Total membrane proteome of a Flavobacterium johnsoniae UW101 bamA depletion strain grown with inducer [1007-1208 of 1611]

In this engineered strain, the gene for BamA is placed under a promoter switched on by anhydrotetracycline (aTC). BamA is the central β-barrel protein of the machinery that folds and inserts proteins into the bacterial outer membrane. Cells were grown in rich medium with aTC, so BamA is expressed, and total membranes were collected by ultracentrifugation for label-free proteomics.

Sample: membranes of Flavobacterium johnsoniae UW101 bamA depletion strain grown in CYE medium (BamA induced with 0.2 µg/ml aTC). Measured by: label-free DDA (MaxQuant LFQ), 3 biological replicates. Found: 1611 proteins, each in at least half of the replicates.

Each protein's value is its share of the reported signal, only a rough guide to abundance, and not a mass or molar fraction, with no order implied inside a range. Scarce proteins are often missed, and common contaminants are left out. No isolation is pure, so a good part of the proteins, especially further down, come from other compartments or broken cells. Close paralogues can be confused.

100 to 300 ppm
Uncharacterized protein (Fjoh_0143); Methionine synthase (Fjoh_1510); Hypothetical lipoprotein (Fjoh_3496).

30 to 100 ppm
Acetate kinase (ackA); Adenylate kinase (adk); Arginine--tRNA ligase (argS); Chorismate synthase (aroC); Cysteine--tRNA ligase (cysS); D-alanine--D-alanine ligase (ddl); DNA primase (dnaG); Peptidase, subfamily S1B unassigned peptidases (Fjoh_0019); Permease YjgP/YjgQ family protein (Fjoh_0044); Transcriptional regulator, MerR family (Fjoh_0056); Phytoene dehydrogenase-related protein (Fjoh_0057); Protein kinase domain-containing protein (Fjoh_0062); DNA recombination protein RmuC (Fjoh_0068); Hypothetical lipoprotein (Fjoh_0069); Hypothetical lipoprotein (Fjoh_0097); Nucleoside-diphosphate-sugar pyrophosphorylase/translation initiation factor 2B gamma/epsilon subunits-like protein (Fjoh_0108); Carboxypeptidase-like regulatory domain-containing protein (Fjoh_0129); DUF493 family protein (Fjoh_0133); DUF5683 domain-containing protein (Fjoh_0204); Peptidase subfamily M48-like protein (Fjoh_0225); Uncharacterized protein (Fjoh_0238); Mg2+ transporter protein, CorA family protein (Fjoh_0242); Alkylhydroperoxidase like protein, AhpD family (Fjoh_0284); Lysozyme-like protein Glycoside hydrolase family 25 (Fjoh_0286); Sugar phosphotransferase (Fjoh_0290); Membrane bound O-acyl transferase, MBOAT family protein (Fjoh_0302); Candidate alpha-glycosyltransferase Glycosyltransferase family 4 (Fjoh_0308).
Candidate beta-D-/alpha-L glycosyltransferase Glycosyltransferase family 2 (Fjoh_0310); Candidate beta-D-/alpha-L glycosyltransferase Glycosyltransferase family 2 (Fjoh_0318); ABC transporter related (Fjoh_0325); Glucose/sorbosone dehydrogenase-like protein (Fjoh_0422); Beta-ketoacyl-acyl-carrier-protein synthase I (Fjoh_0446); Prephenate dehydrogenase (Fjoh_0515); NAD-dependent epimerase/dehydratase (Fjoh_0551); Hypothetical lipoprotein (Fjoh_0561); Sodium/hydrogen exchanger (Fjoh_0578); RNA polymerase, sigma 54 subunit, RpoN (Fjoh_0584); Major facilitator superfamily MFS_1 (Fjoh_0591); Two component, sigma54 specific, transcriptional regulator, Fis family (Fjoh_0638); DUF916 domain-containing protein (Fjoh_0687); Peptidase family S33 (Fjoh_0693); Roadblock/LC7 domain-containing protein (Fjoh_0694); Roadblock/LC7 domain-containing protein (Fjoh_0702); Short-chain dehydrogenase/reductase SDR (Fjoh_0713); RES domain-containing protein (Fjoh_0733); Hypothetical lipoprotein (Fjoh_0764); Colicin V production protein (Fjoh_0771); Transcription factor jumonji, jmjC domain protein (Fjoh_0802); Esterase (Fjoh_0827); Hypothetical lipoprotein (Fjoh_0849); BrxA/BrxB family bacilliredoxin (Fjoh_0924); TonB-dependent receptor, plug (Fjoh_0928); Hypothetical lipoprotein (Fjoh_0971); Hypothetical lipoprotein (Fjoh_0975).
DNA-directed DNA polymerase (Fjoh_0985); non-specific serine/threonine protein kinase (Fjoh_1005); GH3 auxin-responsive promoter (Fjoh_1025); Glycosyltransferase family 9 (Fjoh_1046); HTH cro/C1-type domain-containing protein (Fjoh_1098); WG repeat-containing protein (Fjoh_1108); DUF3078 domain-containing protein (Fjoh_1173); Beta-lactamase (Fjoh_1179); FeS assembly protein SufD (Fjoh_1180); DUF3050 domain-containing protein (Fjoh_1289); Hypothetical lipoprotein (Fjoh_1394); HI0933 family protein (Fjoh_1396); Hemolysin, contains CBS domains (Fjoh_1414); DNA/RNA non-specific endonuclease (Fjoh_1431); Surface antigen (D15) (Fjoh_1464); Uncharacterized protein (Fjoh_1486); O-acetylhomoserine/O-acetylserine sulfhydrylase (Fjoh_1491); homoserine dehydrogenase (Fjoh_1492); Sulfate adenylyltransferase subunit 2 (Fjoh_1502); precorrin-2 dehydrogenase (Fjoh_1506); Deoxyguanosinetriphosphate triphosphohydrolase (Fjoh_1521); Peptidase subfamily M16B-like protein (Fjoh_1544); Two component regulator three Y domain protein (Fjoh_1559); Candidate beta-glycosidase Glycoside hydrolase family 30 (Fjoh_1566); Transcriptional regulator, AraC family (Fjoh_1732); Lipid/polyisoprenoid-binding YceI-like domain-containing protein (Fjoh_1781); Protein-export membrane protein SecG (Fjoh_1845).
TonB-dependent receptor (Fjoh_1887); Transcriptional regulator, BadM/Rrf2 family (Fjoh_1888); Transcriptional regulator (Fjoh_1892); Hypothetical lipoprotein (Fjoh_1901); Hypothetical lipoprotein (Fjoh_1921); Calpastatin (Fjoh_1962); histidine kinase (Fjoh_2019); Response regulator receiver protein (Fjoh_2083); KAP P-loop domain protein (Fjoh_2126); Glutamate synthase (NADH) large subunit (Fjoh_2161); HEAT repeat domain-containing protein (Fjoh_2446); TonB-dependent receptor (Fjoh_2466); Candidate beta-D-/alpha-L glycosyltransferase Glycosyltransferase family 2 (Fjoh_2515); Uncharacterized protein (Fjoh_2531); Cytochrome C oxidase Cbb3 (Fjoh_2540); GCN5-related N-acetyltransferase (Fjoh_2568); Molecular chaperone HSP90 family-like protein (Fjoh_2572); Tetratricopeptide TPR_2 repeat protein (Fjoh_2590); SRPBCC family protein (Fjoh_2603); Hypothetical lipoprotein (Fjoh_2621); Thioesterase-like protein (Fjoh_2629); Phage integrase family protein (Fjoh_2633); AAA ATPase, central domain protein (Fjoh_2640); Hydrolase or acyltransferase (Alpha/beta hydrolase superfamily)-like protein (Fjoh_2741); Nucleoside transporter (Fjoh_2757); UBA/THIF-type NAD/FAD binding protein (Fjoh_2776); Orn/DAP/Arg decarboxylase 2 (Fjoh_2811).
Glyoxalase (Fjoh_2844); MscS Mechanosensitive ion channel (Fjoh_2846); DEAD/DEAH box helicase domain protein (Fjoh_2850); 2-isopropylmalate synthase (Fjoh_2865); S1/P1 Nuclease (Fjoh_2882); VWA domain-containing protein (Fjoh_2888); Hypothetical lipoprotein (Fjoh_2892); Response regulator receiver protein (Fjoh_2906); DNA polymerase III, delta subunit (Fjoh_2918); Uncharacterized protein (Fjoh_2959); Uncharacterized protein (Fjoh_3225); Two component transcriptional regulator, LytTR family (Fjoh_3229); Transporter, hydrophobe/amphiphile efflux-1 (HAE1) family (Fjoh_3239); RND efflux system, outer membrane lipoprotein, NodT family (Fjoh_3240); Zinc-type alcohol dehydrogenase-like protein (Fjoh_3309); 4-hydroxy-tetrahydrodipicolinate reductase (Fjoh_3327); histidine kinase (Fjoh_3360); Predicted NADH:flavin oxidoreductase/NADH oxidase (Fjoh_3385); Candidate beta-glycosidase Glycoside hydrolase family 3 (Fjoh_3389); Predicted acyl-CoA oxidase domain protein (Fjoh_3394); histidine kinase (Fjoh_3399); tRNA--hydroxylase (Fjoh_3409); OmpA/MotB domain protein (Fjoh_3415); argininosuccinate synthase (Fjoh_3435); DNA repair protein RecN (Fjoh_3465); DUF4835 family protein (Fjoh_3466); Response regulator receiver protein (Fjoh_3526).
KAP P-loop domain protein (Fjoh_3630); Uncharacterized protein (Fjoh_3640); Uncharacterized protein (Fjoh_3661); DNA 3-5 helicase (Fjoh_3773); histidine kinase (Fjoh_3820); Sodium/hydrogen exchanger (Fjoh_3830); RagB/SusD domain protein (Fjoh_3881); Candidate polysaccharide-forming beta-glycosyltransferase Glycosyltransferase family 2 (Fjoh_3921); NAD(P)-binding domain-containing protein (Fjoh_3938); Type IX secretion system membrane protein PorP/SprF (Fjoh_3951); Anaerobic ribonucleoside-triphosphate reductase (Fjoh_4058); RND efflux system, outer membrane lipoprotein, NodT family (Fjoh_4130); Uncharacterized protein (Fjoh_4154); alcohol dehydrogenase (Fjoh_4167); DUF2911 domain-containing protein (Fjoh_4199); Histone H1 (Fjoh_4227); Hypothetical lipoprotein (Fjoh_4268); Uncharacterized protein with a von Willebrand factor type A (VWA) domain-like protein (Fjoh_4337); Type I restriction enzyme endonuclease subunit (Fjoh_4396); DUF6377 domain-containing protein (Fjoh_4435); Aminopeptidase (Fjoh_4511); Allergen V5/Tpx-1 family protein (Fjoh_4541); Two component transcriptional regulator, LuxR family (Fjoh_4628); Type 2A encapsulin shell protein SrpI-like domain-containing protein (Fjoh_4654); Hypothetical lipoprotein (Fjoh_4673); NUMOD4 domain protein (Fjoh_4675); Uncharacterized protein (Fjoh_4680).
Cytokinin riboside 5-monophosphate phosphoribohydrolase (Fjoh_4702); Metalloprotease (Fjoh_4716); 3-phosphate/5-hydroxy nucleic acid ligase (Fjoh_4745); Superoxide dismutase (Fjoh_4761); Letm1 RBD domain-containing protein (Fjoh_4762); Lipid/polyisoprenoid-binding YceI-like domain-containing protein (Fjoh_4888); Anthranilate synthase component 1 (Fjoh_4890); UPF0246 protein Fjoh_4905 (Fjoh_4905); Signal transduction histidine kinase, LytS (Fjoh_4913); Transferase hexapeptide repeat containing protein (Fjoh_4918); RNA ligase (Fjoh_4931); Membrane protein involved in aromatic hydrocarbon degradation (Fjoh_4941); Beta-lactamase domain protein (Fjoh_4971); Exonuclease, RNase T and DNA polymerase III (Fjoh_4987); ABC transporter related (Fjoh_4996); Peptidyl-prolyl cis-trans isomerase (Fjoh_4997); DEAD/DEAH box helicase domain protein (Fjoh_5046); GDP-mannose 4,6-dehydratase (gmd); GMP synthase [glutamine-hydrolyzing] (guaA); Histidine biosynthesis bifunctional protein HisB (hisB); Histidine--tRNA ligase (hisS); 2-amino-3-ketobutyrate coenzyme A ligase (kbl); Leucine--tRNA ligase (leuS); DNA ligase (ligA); Lipoprotein signal peptidase (lspA); tRNA uridine 5-carboxymethylaminomethyl modification enzyme MnmG (mnmG); DNA mismatch repair protein MutL (mutL).
Release factor glutamine methyltransferase (prmC); Formate-dependent phosphoribosylglycinamide formyltransferase (purT); Large ribosomal subunit protein bL36 (rpmJ); Ribosomal RNA small subunit methyltransferase I (rsmI); Holliday junction branch migration complex subunit RuvA (ruvA); Crossover junction endodeoxyribonuclease RuvC (ruvC); SprA (sprA); Succinate--CoA ligase [ADP-forming] subunit beta (sucC); Homoserine kinase (thrB); tRNA pseudouridine synthase B (truB).